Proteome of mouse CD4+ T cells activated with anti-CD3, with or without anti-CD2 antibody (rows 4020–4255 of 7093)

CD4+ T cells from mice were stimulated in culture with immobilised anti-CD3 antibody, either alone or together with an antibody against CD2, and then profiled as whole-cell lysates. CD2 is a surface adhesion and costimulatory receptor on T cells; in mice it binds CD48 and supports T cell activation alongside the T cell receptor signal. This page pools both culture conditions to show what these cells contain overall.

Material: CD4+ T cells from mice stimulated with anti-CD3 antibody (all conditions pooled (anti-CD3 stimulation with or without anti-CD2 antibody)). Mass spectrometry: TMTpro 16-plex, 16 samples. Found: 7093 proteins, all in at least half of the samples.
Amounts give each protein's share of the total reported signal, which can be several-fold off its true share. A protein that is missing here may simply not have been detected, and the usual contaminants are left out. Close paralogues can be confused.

rank	gene	protein id	protein	abundance (ppm)
4020	Pip5k1c	O70161	Phosphatidylinositol 4-phosphate 5-kinase type-1 gamma	44
4021	Rdh14	Q9ERI6	Retinol dehydrogenase 14	44
4022	Xpo6	Q924Z6	Exportin-6	44
4023	Unc119b	Q8C4B4	Protein unc-119 homolog B	44
4024	Htatip2	Q9Z2G9	Protein HTATIP2	44
4025	Mfsd10	Q9D2V8	Major facilitator superfamily domain-containing protein 10	44
4026	Lmo7	E9PYF4	LIM domain only 7	44
4027	Baz2a	Q91YE5	Bromodomain adjacent to zinc finger domain protein 2A	44
4028	Fam133b	Q9CVI2	Protein FAM133B	43
4029	Sirt2	Q8VDQ8	NAD-dependent protein deacetylase sirtuin-2	43
4030	Meaf6	Q2VPQ9	Chromatin modification-related protein MEAF6	43
4031	Mcrs1	Q99L90	Microspherule protein 1	43
4032	Nln	Q91YP2	Neurolysin, mitochondrial	43
4033	Nr4a3	Q9QZB6	Nuclear receptor subfamily 4 group A member 3	43
4034	Abraxas1	Q8BPZ8	BRCA1-A complex subunit Abraxas 1	43
4035	Pfdn4	E9Q6U4	Prefoldin subunit 4	43
4036	Card19	Q9D1I2	Caspase recruitment domain-containing protein 19	43
4037	Rbm33	Q9CXK9	RNA-binding protein 33	43
4038	Pisd	Q8BSF4	Phosphatidylserine decarboxylase proenzyme, mitochondrial	43
4039	Bub1b	Q9Z1S0	Mitotic checkpoint serine/threonine-protein kinase BUB1 beta	43
4040	Aurkb	O70126	Aurora kinase B	43
4041	Arb2a	Q3TNH5	Cotranscriptional regulator ARB2A	43
4042	Gtf2h4	O70422	General transcription factor IIH subunit 4	43
4043	Mrps2	Q924T2	Small ribosomal subunit protein uS2m	43
4044	Mettl14	Q3UIK4	N(6)-adenosine-methyltransferase non-catalytic subunit METTL14	43
4045	Jagn1	Q5XKN4	Protein jagunal homolog 1	43
4046	Tox	Q66JW3	Thymocyte selection-associated high mobility group box protein TOX	43
4047	Pld3	O35405	5'-3' exonuclease PLD3	43
4048	Hmces	Q8R1M0	Abasic site processing protein HMCES	43
4049	Dhcr7	O88455	7-dehydrocholesterol reductase	43
4050	Wbp4	Q61048	WW domain-binding protein 4	43
4051	Mafk	Q61827	Transcription factor MafK	43
4052	Mkrn2	Q9ERV1	E3 ubiquitin-protein ligase makorin-2	43
4053	Pnpo	Q91XF0	Pyridoxine-5'-phosphate oxidase	43
4054	Cog8	Q9JJA2	Conserved oligomeric Golgi complex subunit 8	43
4055	Ndrg1	Q62433	Protein NDRG1	43
4056	Zfp36l2	P23949	mRNA decay activator protein ZFP36L2	43
4057	Cdk4	P30285	Cyclin-dependent kinase 4	43
4058	Map4k2	Q61161	Mitogen-activated protein kinase kinase kinase kinase 2	43
4059	Ndufa5	Q9CPP6	NADH dehydrogenase [ubiquinone] 1 alpha subcomplex subunit 5	42
4060	Nsd1	O88491	Histone-lysine N-methyltransferase, H3 lysine-36 specific	42
4061	Taf1	Q80UV9	Transcription initiation factor TFIID subunit 1	42
4062	Mapk8	Q91Y86	Mitogen-activated protein kinase 8	42
4063	Ngp	O08692	Neutrophilic granule protein	42
4064	Calhm6	Q8C9E8	Calcium homeostasis modulator protein 6	42
4065	Nrde2	Q80XC6	Nuclear exosome regulator NRDE2	42
4066	Prxl2a	Q9CYH2	Peroxiredoxin-like 2A	42
4067	Fbxl8	Q8CIG9	F-box/LRR-repeat protein 8	42
4068	Elk4	P41158	ETS domain-containing protein Elk-4	42
4069	Gosr1	O88630	Golgi SNAP receptor complex member 1	42
4070	Jak2	Q62120	Tyrosine-protein kinase JAK2	42
4071	Msra	Q9D6Y7	Mitochondrial peptide methionine sulfoxide reductase	42
4072	Nme1	P15532	Nucleoside diphosphate kinase A	42
4073	Parp10	Q8CIE4	Protein mono-ADP-ribosyltransferase PARP10	42
4074	Ikbke	Q9R0T8	Inhibitor of nuclear factor kappa-B kinase subunit epsilon	42
4075	Bri3bp	Q8BXV2	BRI3-binding protein	42
4076	Selenos	Q9BCZ4	Selenoprotein S	42
4077	Kyat1	Q8BTY1	Kynurenine--oxoglutarate transaminase 1	42
4078	Scpep1	Q920A5	Retinoid-inducible serine carboxypeptidase	42
4079	Smap1	Q91VZ6	Stromal membrane-associated protein 1	42
4080	Mllt3	A2AM29	Protein AF-9	42
4081	Ubl4a	P21126	Ubiquitin-like protein 4A	42
4082	Mtmr9	Q9Z2D0	Myotubularin-related protein 9	42
4083	Znf598	Q80YR4	E3 ubiquitin-protein ligase ZNF598	42
4084	Fancd2	Q80V62	Fanconi anemia group D2 protein homolog	42
4085	Fmo5	P97872	Flavin-containing monooxygenase 5	42
4086	Hbs1l	Q69ZS7	HBS1-like protein	42
4087	Lclat1	Q3UN02	Lysocardiolipin acyltransferase 1	42
4088	Oxsm	Q9D404	3-oxoacyl-[acyl-carrier-protein] synthase, mitochondrial	42
4089	Chmp1b1	Q99LU0	Charged multivesicular body protein 1B1	42
4090	Ctu2	Q3U308	Cytoplasmic tRNA 2-thiolation protein 2	42
4091	Gmnn	O88513	Geminin	42
4092	Cog1	Q9Z160	Conserved oligomeric Golgi complex subunit 1	42
4093	Scarb2	O35114	Lysosome membrane protein 2	42
4094	Btf3l4	Q9CQH7	Transcription factor BTF3 homolog 4	42
4095	Pwwp3a	Q6DID5	PWWP domain-containing DNA repair factor 3A	42
4096	Zfp87	Q8K2A4	Zinc finger protein 87	41
4097	Brd7	O88665	Bromodomain-containing protein 7	41
4098	Uri1	Q3TLD5	Unconventional prefoldin RPB5 interactor	41
4099	Uba52/Ubb/Ubc	P62984	Ubiquitin-ribosomal protein eL40 fusion protein	41
4100	Haus5	Q9D786	HAUS augmin-like complex subunit 5	41
4101	Cenpa	O35216	Histone H3-like centromeric protein A	41
4102	Casp7	P97864	Caspase-7	41
4103	Smyd5	Q3TYX3	Protein-lysine N-trimethyltransferase SMYD5	41
4104	Bpnt2	Q80V26	Golgi-resident adenosine 3',5'-bisphosphate 3'-phosphatase	41
4105	Lss	Q8BLN5	Lanosterol synthase	41
4106	Kpna6	O35345	Importin subunit alpha-7	41
4107	Zcchc9	Q8R1J3	Zinc finger CCHC domain-containing protein 9	41
4108	Cyb5a	P56395	Cytochrome b5	41
4109	Tmem254	P0DN89	Transmembrane protein 254	41
4110	Ube2b	P63147	Ubiquitin-conjugating enzyme E2 B	41
4111	Dda1	Q9D9Z5	DET1- and DDB1-associated protein 1	41
4112	Sf3b4	Q8QZY9	Splicing factor 3B subunit 4	41
4113	Ndufc2	Q9CQ54	NADH dehydrogenase [ubiquinone] 1 subunit C2	41
4114	Trappc14	Q3UTZ3	Trafficking protein particle complex subunit 14	41
4115	Ugdh	O70475	UDP-glucose 6-dehydrogenase	41
4116	mt-Nd2	P03893	NADH-ubiquinone oxidoreductase chain 2	41
4117	Snapin	Q9Z266	SNARE-associated protein Snapin	41
4118	Stambpl1	Q76N33	AMSH-like protease	41
4119	Znf106	O88466	Zinc finger protein 106	41
4120	Parp2	O88554	Poly [ADP-ribose] polymerase 2	41
4121	Grsf1	Q8C5Q4	G-rich sequence factor 1	41
4122	Man1a2	P39098	Mannosyl-oligosaccharide 1,2-alpha-mannosidase IB	41
4123	Cox7b	P56393	Cytochrome c oxidase subunit 7B, mitochondrial	41
4124	Mtif2	Q91YJ5	Translation initiation factor IF-2, mitochondrial	41
4125	Hmgcr	Q01237	3-hydroxy-3-methylglutaryl-coenzyme A reductase	41
4126	Igf1r	Q60751	Insulin-like growth factor 1 receptor	41
4127	Tyw1	Q8BJM7	S-adenosyl-L-methionine-dependent tRNA 4-demethylwyosine synthase TYW1	40
4128	Ccdc71	Q8VEG0	Coiled-coil domain-containing protein 71	40
4129	Slc7a1	Q09143	High affinity cationic amino acid transporter 1	40
4130	Ppm1a	P49443	Protein phosphatase 1A	40
4131	Papolg	Q6PCL9	Poly(A) polymerase gamma	40
4132	Znf654	Q9DAU9	Zinc finger protein 654	40
4133	Letmd1	Q924L1	LETM1 domain-containing protein 1	40
4134	Ndufaf3	Q9JKL4	NADH dehydrogenase [ubiquinone] 1 alpha subcomplex assembly factor 3	40
4135	Fbxo22	Q78JE5	F-box only protein 22	40
4136	Tnfaip8	Q921Z5	Tumor necrosis factor alpha-induced protein 8	40
4137	Ssh2	Q5SW75	Protein phosphatase Slingshot homolog 2	40
4138	Mob1a/Mob1b	Q921Y0	MOB kinase activator 1A	40
4139	Cutc	Q9D8X1	Copper homeostasis protein cutC homolog	40
4140	Rab19	P35294	Ras-related protein Rab-19	40
4141	Dvl2	Q60838	Segment polarity protein dishevelled homolog DVL-2	40
4142	Rnaseh2c	Q9CQ18	Ribonuclease H2 subunit C	40
4143	Dennd10	Q9D8N2	DENN domain-containing protein 10	40
4144	Fam98a	Q3TJZ6	Protein FAM98A	40
4145	Dnajc24	Q91ZF0	DnaJ homolog subfamily C member 24	40
4146	Prc1	Q99K43	Protein regulator of cytokinesis 1	40
4147	Pbxip1	Q3TVI8	Pre-B-cell leukemia transcription factor-interacting protein 1	40
4148	Sdf2	Q9DCT5	Stromal cell-derived factor 2	40
4149	Spryd4	Q91WK1	SPRY domain-containing protein 4	40
4150	Akap11	E9Q777	A kinase anchor protein 11	40
4151	Strip1	Q8C079	Striatin-interacting protein 1	40
4152	Taco1	Q8K0Z7	Translational activator of cytochrome c oxidase 1	40
4153	Rchy1	Q9CR50	RING finger and CHY zinc finger domain-containing protein 1	40
4154	Dpp7	Q9ET22	Dipeptidyl peptidase 2	40
4155	Trip13	Q3UA06	Pachytene checkpoint protein 2 homolog	40
4156	Zfp292	Q9Z2U2	Zinc finger protein 292	40
4157	Bclaf3	A2AG58	BCLAF1 and THRAP3 family member 3	40
4158	Saal1	Q9D2C2	Protein SAAL1	40
4159	Ypel5	P62700	Protein yippee-like 5	40
4160	Mlf2	Q99KX1	Myeloid leukemia factor 2	40
4161	Fhip2a	Q8CDM8	FHF complex subunit HOOK interacting protein 2A	40
4162	Pafah1b3	Q61205	Platelet-activating factor acetylhydrolase IB subunit alpha1	40
4163	Dnase2	P56542	Deoxyribonuclease-2-alpha	40
4164	Camk1d	Q8BW96	Calcium/calmodulin-dependent protein kinase type 1D	40
4165	Pip5k1a	P70182	Phosphatidylinositol 4-phosphate 5-kinase type-1 alpha	40
4166	Agap2	Q3UHD9	Arf-GAP with GTPase, ANK repeat and PH domain-containing protein 2	40
4167	Ly6d	P35459	Lymphocyte antigen 6D	40
4168	Itm2a	Q61500	Integral membrane protein 2A	40
4169	Dcaf5	Q80T85	DDB1- and CUL4-associated factor 5	39
4170	Tesc	Q9JKL5	Calcineurin B homologous protein 3	39
4171	Tada3	Q8R0L9	Transcriptional adapter 3	39
4172	Vps53	Q8CCB4	Vacuolar protein sorting-associated protein 53 homolog	39
4173	Mylk	Q6PDN3	Myosin light chain kinase, smooth muscle	39
4174	Nab1	Q61122	NGFI-A-binding protein 1	39
4175	Ralb	Q9JIW9	Ras-related protein Ral-B	39
4176	Ddx3y	Q62095	ATP-dependent RNA helicase DDX3Y	39
4177	Nagk	Q9QZ08	N-acetyl-D-glucosamine kinase	39
4178	Fbxo28	Q8BIG4	F-box only protein 28	39
4179	Mmtag2	Q99LX5	Multiple myeloma tumor-associated protein 2 homolog	39
4180	Paip1	Q8VE62	Polyadenylate-binding protein-interacting protein 1	39
4181	Gins3	Q9CY94	DNA replication complex GINS protein PSF3	39
4182	Ube2s	Q921J4	Ubiquitin-conjugating enzyme E2 S	39
4183	Ccdc69	Q3TCJ8	Coiled-coil domain-containing protein 69	39
4184	Dcun1d2	Q8BZJ7	DCN1-like protein 2	39
4185	Vrk2	Q8BN21	Serine/threonine-protein kinase VRK2	39
4186	Wdr81	Q5ND34	WD repeat-containing protein 81	39
4187	Ctu1	Q99J10	Cytoplasmic tRNA 2-thiolation protein 1	39
4188	Ahnak2	F7DBB3		39
4189	Capn7	Q9R1S8	Calpain-7	39
4190	Melk	Q61846	Maternal embryonic leucine zipper kinase	39
4191	Cers2	Q924Z4	Ceramide synthase 2	39
4192	Ubqln4	Q99NB8	Ubiquilin-4	39
4193	Pmf1	Q9CPV5	Polyamine-modulated factor 1	39
4194	Nfatc2ip	O09130	NFATC2-interacting protein	39
4195	Fam76a	Q922G2	Protein FAM76A	39
4196	Zdhhc13	Q9CWU2	Palmitoyltransferase ZDHHC13	39
4197	Traf7	Q922B6	E3 ubiquitin-protein ligase TRAF7	39
4198	Rdh13	Q8CEE7	Retinol dehydrogenase 13	39
4199	Ncf2	O70145	Neutrophil cytosol factor 2	39
4200	Taf9b	Q6NZA9	Transcription initiation factor TFIID subunit 9B	39
4201	Acp6	Q8BP40	Lysophosphatidic acid phosphatase type 6	39
4202	Pde3b	Q61409	cGMP-inhibited 3',5'-cyclic phosphodiesterase 3B	38
4203	Gtf2h3	Q8VD76	General transcription factor IIH subunit 3	38
4204	Tpp1	O89023	Tripeptidyl-peptidase 1	38
4205	Tapt1	Q4VBD2	Transmembrane anterior posterior transformation protein 1	38
4206	Phf20l1	Q8CCJ9	PHD finger protein 20-like protein 1	38
4207	Rnasel	Q05921	2-5A-dependent ribonuclease	38
4208	Kat5	Q8CHK4	Histone acetyltransferase KAT5	38
4209	Pms2	P54279	Mismatch repair endonuclease PMS2	38
4210	Stxbp5	Q8K400	Syntaxin-binding protein 5	38
4211	Mpeg1	A1L314	Macrophage-expressed gene 1 protein	38
4212	Phrf1	A6H619	PHD and RING finger domain-containing protein 1	38
4213	Ddb2	Q99J79	DNA damage-binding protein 2	38
4214	Fanci	Q8K368	Fanconi anemia group I protein homolog	38
4215	Atg2b	Q80XK6	Autophagy-related protein 2 homolog B	38
4216	Man2b2	O54782	Epididymis-specific alpha-mannosidase	38
4217	Trappc2l	Q9JME7	Trafficking protein particle complex subunit 2-like protein	38
4218	Syvn1	Q9DBY1	E3 ubiquitin-protein ligase synoviolin	38
4219	Med18	Q9CZ82	Mediator of RNA polymerase II transcription subunit 18	38
4220	Atl2	Q6PA06	Atlastin-2	38
4221	Cd40	P27512	Tumor necrosis factor receptor superfamily member 5	38
4222	Otulinl	Q3TVP5	Inactive ubiquitin thioesterase OTULINL	38
4223	Ints2	Q80UK8	Integrator complex subunit 2	38
4224	Mast3	Q3U214	Microtubule-associated serine/threonine-protein kinase 3	38
4225	Rab32	Q9CZE3	Ras-related protein Rab-32	38
4226	Spg21	Q9CQC8	Maspardin	38
4227	Psmf1	Q8BHL8	Proteasome inhibitor PI31 subunit	38
4228	Abhd16a	Q9Z1Q2	Phosphatidylserine lipase ABHD16A	38
4229	Lin7c	O88952	Protein lin-7 homolog C	38
4230	Snip1	Q8BIZ6	Smad nuclear-interacting protein 1	38
4231	Pigu	Q8K358	GPI-anchor transamidase component PIGU	38
4232	Ankrd52	Q8BTI7	Serine/threonine-protein phosphatase 6 regulatory ankyrin repeat subunit C	38
4233	Znrd2	P56873	Protein ZNRD2	38
4234	Vps8	Q0P5W1	Vacuolar protein sorting-associated protein 8 homolog	38
4235	Trabd	Q99JY4	TraB domain-containing protein	38
4236	Ppp1r21	Q3TDD9	Protein phosphatase 1 regulatory subunit 21	38
4237	Aldoc	P05063	Fructose-bisphosphate aldolase C	38
4238	Gon4l	Q9DB00	GON-4-like protein	38
4239	Ccs	Q9WU84	Copper chaperone for superoxide dismutase	38
4240	Afg1l	Q3V384	AFG1-like ATPase	38
4241	Tbpl1	P62340	TATA box-binding protein-like 1	38
4242	Acsl3	Q9CZW4	Fatty acid CoA ligase Acsl3	38
4243	Zmiz1	Q6P1E1	Zinc finger MIZ domain-containing protein 1	38
4244	Commd10	Q8JZY2	COMM domain-containing protein 10	38
4245	Nsmce4a	G3XA30	Non-structural maintenance of chromosomes element 4	38
4246	Rasa4	Q6PFQ7	Ras GTPase-activating protein 4	38
4247	Snx18	Q91ZR2	Sorting nexin-18	37
4248	Pigk	Q9CXY9	GPI-anchor transamidase	37
4249	Rab11fip1	Q9D620	Rab11 family-interacting protein 1	37
4250	Dap	Q91XC8	Death-associated protein 1	37
4251	Arl6ip6	Q8BH07	ADP-ribosylation factor-like protein 6-interacting protein 6	37
4252	Cd226	Q8K4F0	CD226 antigen	37
4253	Herc1	E9PZP8	HECT-type E3 ubiquitin transferase	37
4254	Exosc1	Q9DAA6	Exosome complex component CSL4	37
4255	Sntb1	Q99L88	Beta-1-syntrophin	37